**Bcat2, Branched-chain-amino-acid aminotransferase, mitochondrial in Mus musculus (entries 1 to 201 of 402)**

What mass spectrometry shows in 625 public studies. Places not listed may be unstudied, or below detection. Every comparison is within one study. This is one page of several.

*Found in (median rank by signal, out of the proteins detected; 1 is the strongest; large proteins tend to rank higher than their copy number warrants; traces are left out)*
- gastric epithelial cells [no. 140 of 4400 (1 study)]
- lacrimal gland [no. 90 of 1500 (1 study)]
- splenic red pulp macrophages [no. 210 of 6400 (1 study)]
- stomach [no. 240 of 7700 (3 studies, 100 to 720)]
- gonadal adipose tissue [no. 230 of 6400 (1 study)]
- subcutaneous white adipose tissue [no. 250 of 6100 (3 studies, 180 to 280)]
- left ventricle [no. 240 of 4700 (6 studies, 210 to 330)]
- IMG microglial cells [no. 330 of 7700 (2 studies, 260 to 410)]
- right ventricle [no. 280 of 4800 (4 studies, 220 to 340)]
- pancreas [no. 180 of 1800 (6 studies, 65 to 260)]
- heart [no. 280 of 3300 (39 studies, middle half 250 to 420)]
- subcutaneous adipose tissue [no. 400 of 6200 (2 studies, 320 to 490)]
- rectus femoris muscle [no. 280 of 2700 (1 study)]
- brown adipose tissue [no. 330 of 3800 (12 studies, middle half 220 to 390)]
- adipose tissue [no. 460 of 6500 (1 study)]
- skeletal muscle fibers [no. 250 of 1800 (1 study)]
- intestinal epithelial cells [no. 490 of 7300 (1 study)]
- kidney tubules [no. 460 of 6100 (2 studies, 360 to 550)]
- testis [no. 420 of 5200 (9 studies, middle half 280 to 580)]
- gonadal white adipocytes [no. 520 of 7600 (1 study)]
- orthotopic ovarian tumor [no. 180 of 930 (1 study)]
- left atrium [no. 440 of 5300 (2 studies, 240 to 640)]
- heart infarct border zone [no. 330 of 2900 (1 study)]
- kidney [no. 420 of 4600 (27 studies, middle half 330 to 610)]
- glomeruli [no. 630 of 9700 (1 study)]
- visceral adipose tissue [no. 520 of 6300 (2 studies, 480 to 550)]
- heart left ventricle [no. 340 of 2500 (8 studies, middle half 250 to 480)]
- right atrium [no. 500 of 5500 (2 studies, 240 to 760)]
- cardiomyocytes [no. 270 of 1600 (4 studies, 170 to 450)]
- Paneth cells (Mus musculus with Salmonella enterica) [no. 460 of 4600 (1 study)]
- peritoneal macrophages [no. 590 of 6800 (1 study)]
- Paneth cells [no. 480 of 4600 (1 study)]
- gonadal white adipose tissue [no. 240 of 1000 (1 study)]
- N9 microglia [no. 600 of 6300 (1 study)]
- submandibular gland [no. 470 of 3900 (1 study)]
- sublingual gland [no. 470 of 3900 (1 study)]
- ovary [no. 660 of 6900 (2 studies, 310 to 1000)]
- glomerulus [no. 510 of 4200 (5 studies, 420 to 1700)]
- Hoxb8-derived macrophages [no. 580 of 5100 (2 studies, 520 to 640)]
- preosteoclasts [no. 610 of 5600 (1 study)]
- cancer-associated fibroblasts [no. 650 of 5500 (1 study)]
- liver-recruited macrophages [no. 620 of 4600 (1 study)]
- soleus muscle [no. 540 of 3500 (8 studies, middle half 320 to 620)]
- proximal colon [no. 710 of 5900 (1 study)]
- 3T3-L1 adipocytes [no. 500 of 3000 (1 study)]
- lymph node fibroblastic reticular cells [no. 500 of 2800 (1 study)]
- thoracic aorta [no. 840 of 7900 (1 study)]
- thymus [no. 840 of 7800 (3 studies, 490 to 1000)]
- bone marrow-derived dendritic cells (Mus musculus with Murine coronavirus) [no. 480 of 2600 (1 study)]
- muscle [no. 560 of 3500 (3 studies, 450 to 810)]
- colon epithelium (Mus musculus with Citrobacter rodentium) [no. 760 of 6300 (1 study)]
- triceps brachii muscle [no. 430 of 2000 (1 study)]
- kidney glomerulus [no. 940 of 8800 (1 study)]
- osteoclasts [no. 590 of 3400 (1 study)]
- CD4+ T cells [no. 790 of 6100 (9 studies, middle half 740 to 940)]
- skeletal muscle [no. 580 of 3300 (15 studies, middle half 490 to 790)]
- diaphragm [no. 800 of 6100 (1 study)]
- γδT17 cells [no. 800 of 6100 (1 study)]
- extensor digitorum longus muscle [no. 610 of 3400 (2 studies, 500 to 720)]
- kidney cortex [no. 430 of 1700 (1 study)]
- large intestine [no. 900 of 7300 (1 study)]
- hematopoietic progenitor cells [no. 870 of 6600 (1 study)]
- muscle-tendon junction [no. 640 of 3400 (1 study)]
- gastrocnemius muscle [no. 620 of 3100 (6 studies, 360 to 760)]
- spinal cord macrophages [no. 1000 of 8400 (1 study)]
- dorsal root ganglion [no. 1000 of 7900 (3 studies, 910 to 1100)]
- paw skin [no. 970 of 6900 (2 studies, 950 to 980)]
- pancreatic islets [no. 880 of 5700 (6 studies, 550 to 2600)]
- CGR8 cells [no. 910 of 6000 (1 study)]
- MEF cells [no. 840 of 5100 (1 study)]
- kidney (Mus musculus with Mouse kidney parvovirus) [no. 550 of 2100 (1 study)]
- type II pneumocytes [no. 480 of 1600 (1 study)]
- quadriceps muscle [no. 670 of 3100 (3 studies, 350 to 1000)]
- bone marrow-derived dendritic cells [no. 650 of 2900 (2 studies, 460 to 830)]
- prostate [no. 690 of 3100 (2 studies, 530 to 840)]
- distal colon [no. 960 of 6000 (1 study)]
- epididymal white adipose tissue [no. 870 of 4800 (5 studies, 190 to 920)]
- colon (Mus musculus with Citrobacter rodentium) [no. 880 of 4700 (1 study)]
- circle of Willis [no. 810 of 4000 (1 study)]
- bone marrow [no. 860 of 4400 (4 studies, 700 to 1300)]
- monocytic MDSCs [no. 560 of 1900 (1 study)]
- spleen [no. 1000 of 6300 (12 studies, middle half 740 to 1200)]
- T-cell blasts [no. 870 of 4100 (1 study)]
- BMA3.1A7 cells [no. 1000 of 5500 (1 study)]
- bone marrow-derived macrophages [no. 810 of 3600 (13 studies, middle half 660 to 1100)]
- gastruloids [no. 970 of 5000 (1 study)]
- trachea [no. 500 of 1300 (1 study)]
- immortalized macrophages [no. 820 of 3400 (2 studies, 620 to 1000)]
- RAW264.7 cells [no. 1000 of 5100 (4 studies, 850 to 1200)]
- bone marrow-derived macrophages (Mus musculus with Mycobacterium avium) [no. 650 of 2100 (1 study)]
- brain endothelial cells [no. 1000 of 4900 (4 studies, 840 to 1200)]
- pulmonary artery smooth muscle cells [no. 670 of 2200 (1 study)]
- alveolar type 2 cells [no. 880 of 3700 (1 study)]
- J774A.1 cells [no. 1100 of 5900 (1 study)]
- Th2 cells [no. 1200 of 7200 (2 studies, 1100 to 1300)]
- marginal zone B cells [no. 1000 of 4900 (1 study)]
- peritoneal exudate cells [no. 1000 of 4700 (1 study)]
- splenic marginal zone B cells [no. 1000 of 4900 (1 study)]
- pluripotent stem cells [no. 1300 of 7000 (1 study)]
- T cells [no. 1200 of 6100 (3 studies, 980 to 2000)]
- tibialis anterior muscle [no. 690 of 2000 (3 studies, 360 to 970)]
- blood progenitor cells [no. 1500 of 8300 (1 study)]
- small intestine epithelium [no. 1100 of 4200 (2 studies, 800 to 1300)]
- cultured microglia [no. 1400 of 7000 (1 study)]
- leukemia stem cells [no. 1300 of 6100 (2 studies, 1200 to 1400)]
- Hoxb8 progenitor cells [no. 1100 of 4800 (1 study)]
- cortical thymic epithelial cells [no. 900 of 2900 (1 study)]
- lung fibroblasts [no. 1400 of 7100 (1 study)]
- embryonic stem cells [no. 1200 of 4900 (26 studies, middle half 940 to 1500)]
- aorta [no. 880 of 2800 (6 studies, 470 to 1400)]
- lung adenocarcinoma cells [no. 1300 of 5500 (1 study)]
- sciatic nerve [no. 1400 of 6400 (5 studies, 860 to 1900)]
- Y1 cells [no. 990 of 3400 (1 study)]
- BV-2 cells [no. 1300 of 6000 (5 studies, 610 to 1900)]
- cecum [no. 1100 of 4200 (1 study)]
- ileum [no. 1400 of 6100 (1 study)]
- splenic CD4+ T cells [no. 730 of 1700 (1 study)]
- flexor digitorum brevis muscle [no. 720 of 1700 (1 study)]
- pancreatic epithelial cells [no. 1300 of 5400 (1 study)]
- mesangial cells [no. 1000 of 3500 (1 study)]
- lineage-negative bone marrow cells [no. 1100 of 4000 (1 study)]
- superior mesenteric artery [no. 880 of 2400 (1 study)]
- back skin [no. 1100 of 3600 (1 study)]
- spleen B cells [no. 1400 of 5900 (2 studies)]
- Hoxb8-derived neutrophils [no. 1200 of 3900 (1 study)]
- C2C12 cells [no. 1600 of 7200 (1 study)]
- tenocytes [no. 1500 of 6200 (1 study)]
- colon epithelial cells [no. 1300 of 4700 (5 studies, 480 to 2900)]
- peritoneal mast cells [no. 1300 of 4700 (1 study)]
- bEnd.3 cells [no. 1400 of 5300 (2 studies, 1300 to 1500)]
- colon [no. 1100 of 3300 (12 studies, middle half 830 to 1200)]
- cytotoxic T cells [no. 1500 of 6600 (5 studies, 1300 to 1700)]
- small intestine [no. 1600 of 6900 (1 study)]
- natural killer cells [no. 1300 of 4600 (2 studies, 1000 to 1700)]
- preCFU-E bone marrow progenitors [no. 1300 of 4400 (1 study)]
- embryo [no. 1500 of 5700 (1 study)]
- cochlea [no. 720 of 1300 (1 study)]
- activated B cells [no. 1800 of 7800 (2 studies, 1100 to 2400)]
- mIMCD-3 cells [no. 1400 of 5100 (2 studies, 1100 to 1800)]
- blood basophils [no. 1200 of 3700 (1 study)]
- activated CD4+ T cells [no. 1400 of 4600 (2 studies, 1300 to 1500)]
- aortic root [no. 1000 of 2400 (1 study)]
- mini-oocytes [no. 1600 of 6000 (1 study)]
- macrophages [no. 1600 of 5500 (2 studies, 1500 to 1600)]
- B cells [no. 1600 of 6000 (3 studies, 1200 to 3100)]
- microglia [no. 1500 of 5200 (9 studies, middle half 1300 to 2000)]
- lymph node T cells [no. 1800 of 7000 (1 study)]
- naive CD4+ T cells [no. 1300 of 3800 (3 studies, 1100 to 1400)]
- bone marrow monocytes [no. 1400 of 4100 (1 study)]
- tendon [no. 1200 of 3000 (2 studies, 840 to 1500)]
- CD8+ T cells [no. 1800 of 6500 (15 studies, middle half 1300 to 1900)]
- back skin dermis [no. 980 of 1900 (1 study)]
- fibroblasts [no. 1800 of 6400 (2 studies)]
- lung [no. 1700 of 5400 (20 studies, middle half 1200 to 1800)]
- immortalized bone marrow-derived macrophages [no. 1500 of 4400 (5 studies, 560 to 1700)]
- glomerular endothelial cells [no. 1400 of 4000 (1 study)]
- spleen T cells [no. 1300 of 3300 (1 study)]
- skin [no. 1200 of 2700 (3 studies, 720 to 1500)]
- B16 cells [no. 1700 of 5600 (1 study)]
- C2C12 myotubes [no. 1400 of 3800 (3 studies, 550 to 1600)]
- jejunum [no. 1700 of 5400 (3 studies, 1300 to 2500)]
- EpH4 cells [no. 970 of 1800 (1 study)]
- MutuDC cells [no. 1800 of 6400 (1 study)]
- synovial fluid cells [no. 1300 of 3100 (1 study)]
- retinal progenitor cells [no. 1600 of 4700 (1 study)]
- kidney medullary cells [no. 1500 of 4200 (1 study)]
- iKras PDAC cells [no. 1700 of 5100 (1 study)]
- forepaw [no. 1400 of 3500 (1 study)]
- KPK cells [no. 1400 of 3700 (1 study)]
- calvaria [no. 1600 of 4600 (1 study)]
- alveolar macrophages [no. 1500 of 4000 (1 study)]
- colon absorptive progenitor cells [no. 960 of 1600 (1 study)]
- RIL-175 cells [no. 1000 of 1900 (1 study)]
- bone marrow neutrophils [no. 1500 of 4000 (3 studies, 1100 to 1500)]
- pancreatic cancer cells [no. 2000 of 7100 (1 study)]
- bone marrow inflammatory monocytes [no. 2000 of 6700 (1 study)]
- induced regulatory T cells [no. 1500 of 3800 (1 study)]
- lung tumor [no. 1700 of 5000 (2 studies, 1100 to 2300)]
- blood myeloid cells [no. 1900 of 6000 (1 study)]
- activated splenocytes [no. 1800 of 5000 (1 study)]
- neuroblastoma tumor [no. 2200 of 8200 (2 studies, 1400 to 3100)]
- cortex [no. 2000 of 6700 (1 study)]
- colon crypt stem cells [no. 1000 of 1600 (1 study)]
- astrocytes [no. 2100 of 6800 (2 studies, 1100 to 3100)]
- calvarial osteoblasts [no. 1800 of 4800 (1 study)]
- colon enterocytes [no. 980 of 1500 (1 study)]
- preMegE bone marrow progenitors [no. 1600 of 4200 (1 study)]
- Th17 cells [no. 1700 of 4600 (2 studies, 1100 to 2400)]
- somites [no. 2200 of 7500 (1 study)]
- ML-1 cells [no. 2100 of 7000 (1 study)]
- GT1-7 cells [no. 1600 of 3700 (1 study)]
- granulosa cells [no. 1500 of 3200 (1 study)]
- reticulocytes [no. 1200 of 2000 (1 study)]
- cortical astrocytes [no. 2100 of 6500 (1 study)]
- sperm [no. 1700 of 4200 (3 studies, 1100 to 2400)]
- anterior presomitic mesoderm [no. 2300 of 7500 (1 study)]
- cardiac outflow tract [no. 2100 of 6200 (1 study)]
- small cell lung cancer cells [no. 2000 of 5700 (1 study)]
- embryonic fibroblasts [no. 2100 of 6400 (21 studies, middle half 1500 to 2500)]
- Ba/F3 cells [no. 1900 of 4900 (3 studies, 1700 to 2600)]
- ear dermis [no. 1200 of 2000 (1 study)]